== 12(S)-HETE ==

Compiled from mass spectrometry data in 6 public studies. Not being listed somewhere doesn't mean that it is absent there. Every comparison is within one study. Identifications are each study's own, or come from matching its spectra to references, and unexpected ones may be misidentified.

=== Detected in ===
- blood plasma (Homo sapiens): 1 study
- blood plasma (Mus musculus): 1 study
- cecal contents (Mus musculus): 1 study
- C10 cells (Mus musculus): 1 study
- blood serum (Mus musculus): 1 study
- dorsal root ganglion (Mus musculus): 1 study

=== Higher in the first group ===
- cecal contents of C57BL/6J mice | high-fat diet (placebo water) vs chow diet | 2.5× (n=3)

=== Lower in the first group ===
- cecal contents of 129S1/SvImJ mice | metronidazole vs placebo, both on high-fat diet | 3.3× (n=4)
- cecal contents of C57BL/6J mice | metronidazole vs placebo, both on high-fat diet | 3.1× (n=4)
- cecal contents of C57BL/6J mice | vancomycin vs placebo, both on high-fat diet | 3.8× (n=4)
- L4-L5 dorsal root ganglia of adult mice injected with AAV9-Pirt | PP2Cm conditional knockout vs control | 2.6× (n=6)